**DEPDC5, DEP domain containing 5, GATOR1 subcomplex subunit in Macaca fascicularis**

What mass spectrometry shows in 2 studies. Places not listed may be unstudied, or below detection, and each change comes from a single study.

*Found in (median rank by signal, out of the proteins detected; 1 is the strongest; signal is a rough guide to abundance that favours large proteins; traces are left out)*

cerebral cortex | #180 of 5300 (1 study)
spinal cord | #290 of 5200 (1 study)
liver | #1300 of 4300 (1 study)